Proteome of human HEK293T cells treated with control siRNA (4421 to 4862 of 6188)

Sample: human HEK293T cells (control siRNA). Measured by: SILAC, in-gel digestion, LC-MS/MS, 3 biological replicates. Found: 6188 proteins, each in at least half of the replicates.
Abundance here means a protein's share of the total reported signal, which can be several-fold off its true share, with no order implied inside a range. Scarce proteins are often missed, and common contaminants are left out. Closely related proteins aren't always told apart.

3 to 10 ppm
gene	description
ABAT	4-aminobutyrate aminotransferase, mitochondrial
ABCB1	ATP-dependent translocase ABCB1
ABL1	Tyrosine-protein kinase ABL1
ABT1	Activator of basal transcription 1
ACP6	Lysophosphatidic acid phosphatase type 6
ACSS2	Acetyl-coenzyme A synthetase, cytoplasmic
ACTMAP	Actin maturation protease
ACTR5	Actin-related protein 5
ADAT3	Probable inactive tRNA-specific adenosine deaminase-like protein 3
AGPAT2	1-acyl-sn-glycerol-3-phosphate acyltransferase beta
AHCYL2	Adenosylhomocysteinase 3
AIDA	Axin interactor, dorsalization-associated protein
AIF1L	Allograft inflammatory factor 1-like
AKAP10	A-kinase anchor protein 10, mitochondrial
AKT1	RAC-alpha serine/threonine-protein kinase
AKTIP	AKT-interacting protein
ALG13	UDP-N-acetylglucosamine transferase subunit ALG13
ALG8	Dolichyl pyrophosphate Glc1Man9GlcNAc2 alpha-1,3-glucosyltransferase
ALS2	Alsin
AMZ2	Archaemetzincin-2
ANKMY2	Ankyrin repeat and MYND domain-containing protein 2
ANKRD52	Serine/threonine-protein phosphatase 6 regulatory ankyrin repeat subunit C
ANKZF1	tRNA endonuclease ANKZF1
AP3B2	AP-3 complex subunit beta-2
APBB1	Amyloid beta precursor protein binding family B member 1
ARFGEF3	Brefeldin A-inhibited guanine nucleotide-exchange protein 3
ARG2	Arginase-2, mitochondrial
ARHGAP18	Rho GTPase-activating protein 18
ARHGEF10	Rho guanine nucleotide exchange factor 10
ARHGEF6	Rho guanine nucleotide exchange factor 6
ARL5B	ADP-ribosylation factor-like protein 5B
ARRB1	Beta-arrestin-1
ASF1A	Histone chaperone ASF1A
ASMTL	Probable bifunctional dTTP/UTP pyrophosphatase/methyltransferase protein
ATP11C	Phospholipid-transporting ATPase IG
B4GAT1	Beta-1,4-glucuronyltransferase 1
BARGIN	Bargin
BBS7	BBSome complex member BBS7
BCKDK	Branched-chain alpha-ketoacid dehydrogenase kinase
BCL10	B-cell lymphoma/leukemia 10
BLOC1S5	Biogenesis of lysosome-related organelles complex 1 subunit 5
BOD1	Biorientation of chromosomes in cell division protein 1
BRD1	Bromodomain-containing protein 1
BRD8	Bromodomain-containing protein 8
BRMS1L	Breast cancer metastasis-suppressor 1-like protein
BUD31	Protein BUD31 homolog
C1D	Nuclear nucleic acid-binding protein C1D
C1orf122	Uncharacterized protein C1orf122
C1orf198	Uncharacterized protein C1orf198
C5orf22	UPF0489 protein C5orf22
C6orf120	UPF0669 protein C6orf120
C8orf82	UPF0598 protein C8orf82
CALCOCO2	Calcium-binding and coiled-coil domain-containing protein 2
CARMIL1	F-actin-uncapping protein LRRC16A
CARMIL2	Capping protein, Arp2/3 and myosin-I linker protein 2
CASP2	Caspase-2
CBX4	E3 SUMO-protein ligase CBX4
CCDC59	Thyroid transcription factor 1-associated protein 26
CCDC91	Coiled-coil domain-containing protein 91
CCNH	Cyclin-H
CCNL1	Cyclin-L1
CDC40	Pre-mRNA-processing factor 17
CDK8	Cyclin-dependent kinase 8
CDKAL1	Threonylcarbamoyladenosine tRNA methylthiotransferase
CDKN2C	Cyclin-dependent kinase 4 inhibitor C
CENPH	Centromere protein H
CERS6	Ceramide synthase 6
CHCHD1	Small ribosomal subunit protein mS37
CIAO2A	Cytosolic iron-sulfur assembly component 2A
CLCN7	H(+)/Cl(-) exchange transporter 7
CLK3	Dual specificity protein kinase CLK3
CNN2	Calponin-2
CNOT6L	CCR4-NOT transcription complex subunit 6-like
COA1	Cytochrome c oxidase assembly factor 1 homolog
COA4	Cytochrome c oxidase assembly factor 4 homolog, mitochondrial
COMMD10	COMM domain-containing protein 10
COMMD7	COMM domain-containing protein 7
COMP/THBS4	Cartilage oligomeric matrix protein
COPRS	Coordinator of PRMT5 and differentiation stimulator
COQ3	Ubiquinone biosynthesis O-methyltransferase, mitochondrial
COQ7	NADPH-dependent 3-demethoxyubiquinone 3-hydroxylase, mitochondrial
COQ8B	Atypical kinase COQ8B, mitochondrial
COX15	Heme A synthase COX15
COX7C	Cytochrome c oxidase subunit 7C, mitochondrial
CREB5	Cyclic AMP-responsive element-binding protein 5
CRELD2	Protein disulfide isomerase CRELD2
CROT	Peroxisomal carnitine O-octanoyltransferase
CRYGD	Gamma-crystallin D
CTSH	Pro-cathepsin H
CYBC1	Cytochrome b-245 chaperone 1
DCP2	m7GpppN-mRNA hydrolase
DCTN5	Dynactin subunit 5
DDX10	Probable ATP-dependent RNA helicase DDX10
DDX11L8/DDX12P	Putative ATP-dependent DNA helicase DDX11-like protein 8
DDX52	Probable ATP-dependent RNA helicase DDX52
DDX56	Probable ATP-dependent RNA helicase DDX56
DDX59	Probable ATP-dependent RNA helicase DDX59
DEGS1	Sphingolipid delta(4)-desaturase DES1
DENND4A	C-myc promoter-binding protein
DERL1	Derlin-1
DFFB	DNA fragmentation factor subunit beta
DIP2A	Disco-interacting protein 2 homolog A
DIPK2A	Divergent protein kinase domain 2A
DIS3L	DIS3-like exonuclease 1
DLG3	Disks large homolog 3
DMXL1	DmX-like protein 1
DOCK6	Dedicator of cytokinesis protein 6
DOLPP1	Dolichyldiphosphatase 1
DOP1A	Protein DOP1A
DTNBP1	Dysbindin
DUS1L	tRNA-dihydrouridine(16/17) synthase [NAD(P)(+)]-like
DXO	Decapping and exoribonuclease protein
DYRK1A	Dual specificity tyrosine-phosphorylation-regulated kinase 1A
ECSIT	Evolutionarily conserved signaling intermediate in Toll pathway, mitochondrial
EHHADH	Peroxisomal bifunctional enzyme
EIF4EBP2	Eukaryotic translation initiation factor 4E-binding protein 2
ELF1	ETS-related transcription factor Elf-1
EMSY	BRCA2-interacting transcriptional repressor EMSY
ENGASE	Cytosolic endo-beta-N-acetylglucosaminidase
ERAP2	Endoplasmic reticulum aminopeptidase 2
ERG28	Ergosterol biosynthetic protein 28 homolog
ERI1	3'-5' exoribonuclease 1
ERMP1	Endoplasmic reticulum metallopeptidase 1
ETHE1	Persulfide dioxygenase ETHE1, mitochondrial
EXD2	Exonuclease 3'-5' domain-containing protein 2
EXOC6B	Exocyst complex component 6B
FADS1	Acyl-CoA (8-3)-desaturase
FAIM	Fas apoptotic inhibitory molecule 1
FAM120B	Constitutive coactivator of peroxisome proliferator-activated receptor gamma
FAM133B/FAM133A	Protein FAM133B
FAM168B	Myelin-associated neurite-outgrowth inhibitor
FBXO7	F-box only protein 7
FHL2	Four and a half LIM domains protein 2
FHL3	Four and a half LIM domains protein 3
FKBP7	Peptidyl-prolyl cis-trans isomerase FKBP7
FKBP9	Peptidyl-prolyl cis-trans isomerase FKBP9
FKBPL	FK506-binding protein-like
FKRP	Ribitol 5-phosphate transferase FKRP
FNBP1	Formin-binding protein 1
FOXO3	Forkhead box protein O3
FOXRED2	FAD-dependent oxidoreductase domain-containing protein 2
FYTTD1	UAP56-interacting factor
GABPB1	GA-binding protein subunit beta-1
GALNT1	Polypeptide N-acetylgalactosaminyltransferase 1
GAR1	H/ACA ribonucleoprotein complex subunit 1
GDPGP1	GDP-D-glucose phosphorylase 1
GHDC	GH3 domain-containing protein
GID4	Glucose-induced degradation protein 4 homolog
GLTP	Glycolipid transfer protein
GMEB1	Glucocorticoid modulatory element-binding protein 1
GMEB2	Glucocorticoid modulatory element-binding protein 2
GPATCH11	G patch domain-containing protein 11
GPN3	GPN-loop GTPase 3
GPR107	Protein GPR107
GRB10	Growth factor receptor-bound protein 10
GRIP1	Glutamate receptor-interacting protein 1
GSDME	Gasdermin-E
GTPBP6	Putative GTP-binding protein 6
GUF1	Translation factor GUF1, mitochondrial
GYG1	Glycogenin-1
H2AC6/H2AC25/H2AC4	Histone H2A type 1-C
HAUS4	HAUS augmin-like complex subunit 4
HELB	DNA helicase B
HIKESHI	Protein Hikeshi
HMCES	Abasic site processing protein HMCES
HOXB9	Homeobox protein Hox-B9
HSF1	Heat shock factor protein 1
HSPA2	Heat shock-related 70 kDa protein 2
HUS1	Checkpoint protein HUS1
IFT22	Intraflagellar transport protein 22 homolog
IFT56	Intraflagellar transport protein 56
INPP4A	Inositol polyphosphate-4-phosphatase type I A
INTS8	Integrator complex subunit 8
INTS9	Integrator complex subunit 9
IRS2	Insulin receptor substrate 2
ITGAV	Integrin alpha-V
ITPK1	Inositol-tetrakisphosphate 1-kinase
ITPRIP	Inositol 1,4,5-trisphosphate receptor-interacting protein
KCT2	Keratinocyte-associated transmembrane protein 2
KCTD15	BTB/POZ domain-containing protein KCTD15
KDSR	3-ketodihydrosphingosine reductase
KIF22	Kinesin-like protein KIF22
KIF5A	Kinesin heavy chain isoform 5A
KMT2C	Histone-lysine N-methyltransferase 2C
KMT2E	Inactive histone-lysine N-methyltransferase 2E
KYAT1	Kynurenine--oxoglutarate transaminase 1
LENG8	Leukocyte receptor cluster member 8
LSM7	U6 snRNA-associated Sm-like protein LSm7
LYRM4	LYR motif-containing protein 4
MALSU1	Mitochondrial assembly of ribosomal large subunit protein 1
MAN1A2	Mannosyl-oligosaccharide 1,2-alpha-mannosidase IB
MAN1B1	Endoplasmic reticulum mannosyl-oligosaccharide 1,2-alpha-mannosidase
MAP3K20	Mitogen-activated protein kinase kinase kinase 20
MAP3K4	Mitogen-activated protein kinase kinase kinase 4
MAU2	MAU2 chromatid cohesion factor homolog
MED11	Mediator of RNA polymerase II transcription subunit 11
MED16	Mediator of RNA polymerase II transcription subunit 16
MED19	Mediator of RNA polymerase II transcription subunit 19
MED25	Mediator of RNA polymerase II transcription subunit 25
MED29	Mediator of RNA polymerase II transcription subunit 29
MED9	Mediator of RNA polymerase II transcription subunit 9
METTL15	12S rRNA N(4)-cytidine methyltransferase METTL15
MFF	Mitochondrial fission factor
MFSD10	Major facilitator superfamily domain-containing protein 10
MICU1	Calcium uptake protein 1, mitochondrial
MIEF1	Mitochondrial ribosome and complex I assembly factor AltMIEF1
MIEN1	Migration and invasion enhancer 1
MIF4GD	MIF4G domain-containing protein
MIS12	Protein MIS12 homolog
MKLN1	Muskelin
MKRN2	E3 ubiquitin-protein ligase makorin-2
MOCS2	Molybdopterin synthase catalytic subunit
MORF4L2	Mortality factor 4-like protein 2
MPC1	Mitochondrial pyruvate carrier 1
MPHOSPH10	U3 small nucleolar ribonucleoprotein protein MPP10
MRC2	C-type mannose receptor 2
MRPL34	Large ribosomal subunit protein bL34m
MRPL51	Large ribosomal subunit protein mL51
MT-ATP8	ATP synthase F(0) complex subunit 8
MT-CO1	Cytochrome c oxidase subunit 1
MTARC2	Mitochondrial amidoxime reducing component 2
MTHFR	Methylenetetrahydrofolate reductase (NADPH)
MTIF3	Translation initiation factor IF-3, mitochondrial
MYL6B	Myosin light chain 6B
NAA40	N-alpha-acetyltransferase 40
NADSYN1	Glutamine-dependent NAD(+) synthetase
NAV1	Neuron navigator 1
NCOA2	Nuclear receptor coactivator 2
NCR3LG1	Natural cytotoxicity triggering receptor 3 ligand 1
NDUFA2	NADH dehydrogenase [ubiquinone] 1 alpha subcomplex subunit 2
NDUFA3	NADH dehydrogenase [ubiquinone] 1 alpha subcomplex subunit 3
NDUFA7	NADH dehydrogenase [ubiquinone] 1 alpha subcomplex subunit 7
NDUFB3	NADH dehydrogenase [ubiquinone] 1 beta subcomplex subunit 3
NECTIN2	Nectin-2
NEURL4	Neuralized-like protein 4
NFKBIB	NF-kappa-B inhibitor beta
NFYB	Nuclear transcription factor Y subunit beta
NHEJ1	Non-homologous end-joining factor 1
NHSL1	NHS-like protein 1
NHSL3	NHS-like protein 3
NME6	Nucleoside diphosphate kinase 6
NOTCH2	Neurogenic locus notch homolog protein 2
NRBF2	Nuclear receptor-binding factor 2
NRP1	Neuropilin-1
NSMCE2	E3 SUMO-protein ligase NSE2
NSRP1	Nuclear speckle splicing regulatory protein 1
NUDT2	Bis(5'-nucleosyl)-tetraphosphatase [asymmetrical]
NUSAP1	Nucleolar and spindle-associated protein 1
OARD1	ADP-ribose glycohydrolase OARD1
ORC6	Origin recognition complex subunit 6
ORMDL2	ORM1-like protein 2
OS9	Protein OS-9
OSBPL2	Oxysterol-binding protein-related protein 2
OSBPL3	Oxysterol-binding protein-related protein 3
OTUD7B	OTU domain-containing protein 7B
OXA1L	Mitochondrial inner membrane protein OXA1L
OXNAD1	Oxidoreductase NAD-binding domain-containing protein 1
PAIP2	Polyadenylate-binding protein-interacting protein 2
PALS1	Protein PALS1
PARS2	Probable proline--tRNA ligase, mitochondrial
PARVB	Beta-parvin
PASK	PAS domain-containing serine/threonine-protein kinase
PBX1	Pre-B-cell leukemia transcription factor 1
PDK1	[Pyruvate dehydrogenase (acetyl-transferring)] kinase isozyme 1, mitochondrial
PDZD11	PDZ domain-containing protein 11
PEX3	Peroxisomal biogenesis factor 3
PHF10	PHD finger protein 10
PHF2	Lysine-specific demethylase PHF2
PHF3	PHD finger protein 3
PHF8	Histone lysine demethylase PHF8
PICK1	PRKCA-binding protein
PIP4K2B	Phosphatidylinositol 5-phosphate 4-kinase type-2 beta
PISD	Phosphatidylserine decarboxylase proenzyme, mitochondrial
PLCL2	Inactive phospholipase C-like protein 2
PMF1	Polyamine-modulated factor 1
PNISR	Arginine/serine-rich protein PNISR
PNKD	Probable thioesterase PNKD
POGK	Pogo transposable element with KRAB domain
POLR2K	DNA-directed RNA polymerases I, II, and III subunit RPABC4
POLR3H	DNA-directed RNA polymerase III subunit RPC8
POM121	Nuclear envelope pore membrane protein POM 121
POMGNT2	Protein O-linked-mannose beta-1,4-N-acetylglucosaminyltransferase 2
POMK	Protein O-mannose kinase
PPCDC	Phosphopantothenoylcysteine decarboxylase
PPFIA3	Liprin-alpha-3
PPFIBP1	Liprin-beta-1
PPP1R11	E3 ubiquitin-protein ligase PPP1R11
PPP1R12C	Protein phosphatase 1 regulatory subunit 12C
PPP2R2D	Serine/threonine-protein phosphatase 2A 55 kDa regulatory subunit B delta isoform
PRKACB	cAMP-dependent protein kinase catalytic subunit beta
PRKD2	Serine/threonine-protein kinase D2
PROCR	Endothelial protein C receptor
PRORP	Mitochondrial ribonuclease P catalytic subunit
PSMC3IP	Homologous-pairing protein 2 homolog
PTDSS1	Phosphatidylserine synthase 1
PTEN	Phosphatidylinositol 3,4,5-trisphosphate 3-phosphatase and dual-specificity protein phosphatase PTEN
PTP4A2	Protein tyrosine phosphatase type IVA 2
PXK	PX domain-containing protein kinase-like protein
QRSL1	Glutamyl-tRNA(Gln) amidotransferase subunit A, mitochondrial
RAB12	Ras-related protein Rab-12
RAB32	Ras-related protein Rab-32
RAB3D	Ras-related protein Rab-3D
RABAC1	Prenylated Rab acceptor protein 1
RAD51AP1	RAD51-associated protein 1
RAD51C	DNA repair protein RAD51 homolog 3
RAD9A	Cell cycle checkpoint control protein RAD9A
RALB	Ras-related protein Ral-B
RASAL2	Ras GTPase-activating protein nGAP
RBL1	Retinoblastoma-like protein 1
RBM20	RNA-binding protein 20
RBM38/RBM24	RNA-binding protein 38
RBM5	RNA-binding protein 5
RBPJ	Recombining binding protein suppressor of hairless
REL	Proto-oncogene c-Rel
RFK	Riboflavin kinase
RHBDD2	Rhomboid domain-containing protein 2
RHOT1	Mitochondrial Rho GTPase 1
RIOK2	Serine/threonine-protein kinase RIO2
RNASEL	2-5A-dependent ribonuclease
RNF31	E3 ubiquitin-protein ligase RNF31
RP2	Protein XRP2
RP9	Retinitis pigmentosa 9 protein
RPP25L	Ribonuclease P protein subunit p25-like protein
RPS19BP1	Active regulator of SIRT1
RRM2B	Ribonucleoside-diphosphate reductase subunit M2 B
RUSF1	RUS family member 1
SALL2	Sal-like protein 2
SAMD9	Sterile alpha motif domain-containing protein 9
SAP30	Histone deacetylase complex subunit SAP30
SATB2	DNA-binding protein SATB2
SCARB1	Scavenger receptor class B member 1
SDC2	Syndecan-2
SDF2	Stromal cell-derived factor 2
SDK2	Protein sidekick-2
SELENOM	Selenoprotein M
SELENOS	Selenoprotein S
SELENOT	Thioredoxin reductase-like selenoprotein T
SENP1	Sentrin-specific protease 1
SEPTIN5	Septin-5
SERF2	Small EDRK-rich factor 2
SERINC1	Serine incorporator 1
SH3GL3	Endophilin-A3
SLAIN2	SLAIN motif-containing protein 2
SLBP	Histone RNA hairpin-binding protein
SLC12A4	Solute carrier family 12 member 4
SLC25A19	Mitochondrial thiamine pyrophosphate carrier
SLC25A20	Mitochondrial carnitine/acylcarnitine carrier protein
SLC27A2	Long-chain fatty acid transport protein 2
SLC33A1	Acetyl-coenzyme A transporter 1
SLC6A15	Sodium-dependent neutral amino acid transporter B(0)AT2
SLC6A8	Sodium- and chloride-dependent creatine transporter 1
SLC7A3	Cationic amino acid transporter 3
SLC7A6	Y+L amino acid transporter 2
SLC9A6	Sodium/hydrogen exchanger 6
SMARCA2	SWI/SNF-related matrix-associated actin-dependent regulator of chromatin subfamily A member 2
SMG7	Nonsense-mediated mRNA decay factor SMG7
SMYD3	Histone-lysine N-methyltransferase SMYD3
SNCG	Gamma-synuclein
SNTB1	Beta-1-syntrophin
SNUPN	Snurportin-1
SNX8	Sorting nexin-8
SPAG1	Sperm-associated antigen 1
SPATS2L	SPATS2-like protein
SPEN	Msx2-interacting protein
SPNS1	Protein spinster homolog 1
SPRYD7	SPRY domain-containing protein 7
SREK1IP1	Protein SREK1IP1
SRXN1	Sulfiredoxin-1
STK38	Serine/threonine-protein kinase 38
STX10	Syntaxin-10
STX6	Syntaxin-6
STX8	Syntaxin-8
SURF2	Surfeit locus protein 2
SYK	Tyrosine-protein kinase SYK
TAB2	TGF-beta-activated kinase 1 and MAP3K7-binding protein 2
TADA3	Transcriptional adapter 3
TAF1	Transcription initiation factor TFIID subunit 1
TAF9	Transcription initiation factor TFIID subunit 9
TANGO6	Transport and Golgi organization protein 6 homolog
TAP1	Antigen peptide transporter 1
TARS3	Threonine--tRNA ligase 2, cytoplasmic
TBC1D2B	TBC1 domain family member 2B
TBL1X/TBL1Y	F-box-like/WD repeat-containing protein TBL1X
TCP11L1	T-complex protein 11-like protein 1
TDRD3	Tudor domain-containing protein 3
TGOLN2	Trans-Golgi network integral membrane protein 2
TIMM23/TIMM23B	Mitochondrial import inner membrane translocase subunit Tim23
TIMM29	Mitochondrial import inner membrane translocase subunit Tim29
TIMMDC1	Complex I assembly factor TIMMDC1, mitochondrial
TMEM126A	Transmembrane protein 126A
TMEM167A	Protein kish-A
TMEM41A	Transmembrane protein 41A
TMEM65	Transmembrane protein 65
TOMM6	Mitochondrial import receptor subunit TOM6 homolog
TOP2A	DNA topoisomerase 2-alpha
TOR1B	Torsin-1B
TRAPPC1	Trafficking protein particle complex subunit 1
TRMT13	tRNA:m(4)X modification enzyme TRM13 homolog
TRMT2A	tRNA (uracil-5-)-methyltransferase homolog A
TSPYL1	Testis-specific Y-encoded-like protein 1
TTC13	Tetratricopeptide repeat protein 13
TTC7B	Tetratricopeptide repeat protein 7B
TUBGCP5	Gamma-tubulin complex component 5
TVP23C/TVP23B	Golgi apparatus membrane protein TVP23 homolog C
TXNL4A	Thioredoxin-like protein 4A
UBE2E2/UBE2E3	Ubiquitin-conjugating enzyme E2 E2
UBL7	Ubiquitin-like protein 7
UBP1	Upstream-binding protein 1
UBXN6	UBX domain-containing protein 6
USP30	Ubiquitin carboxyl-terminal hydrolase 30
UTP15	U3 small nucleolar RNA-associated protein 15 homolog
VAV2	Guanine nucleotide exchange factor VAV2
VMA12	Vacuolar ATPase assembly protein VMA12
VPS13D	Intermembrane lipid transfer protein VPS13D
VPS26C	Vacuolar protein sorting-associated protein 26C
VPS8	Vacuolar protein sorting-associated protein 8 homolog
WDFY3	WD repeat and FYVE domain-containing protein 3
WDR45B	WD repeat domain phosphoinositide-interacting protein 3
WDR7	WD repeat-containing protein 7
WDSUB1	WD repeat, SAM and U-box domain-containing protein 1
WIPF2	WAS/WASL-interacting protein family member 2
WLS	Protein wntless homolog
WNK3	Serine/threonine-protein kinase WNK3
XPA	DNA repair protein complementing XP-A cells
YES1/FYN	Tyrosine-protein kinase Yes
ZC3H8	Zinc finger CCCH domain-containing protein 8
ZEB1	Zinc finger E-box-binding homeobox 1
ZFPL1	Zinc finger protein-like 1
ZGPAT	Zinc finger CCCH-type with G patch domain-containing protein
ZMAT2	Zinc finger matrin-type protein 2
ZMYM3	Zinc finger MYM-type protein 3
ZNF143	Zinc finger protein 143
ZNF280C	Zinc finger protein 280C
ZNF330	Zinc finger protein 330
ZNF428	Zinc finger protein 428
ZNF451	E3 SUMO-protein ligase ZNF451
ZNF512	Zinc finger protein 512
ZNF830	Zinc finger protein 830
ZNG1A/ZNG1B	Zinc-regulated GTPase metalloprotein activator 1A
ZNHIT6	Box C/D snoRNA protein 1
ZSWIM8	Zinc finger SWIM domain-containing protein 8
ZYG11B	Protein zyg-11 homolog B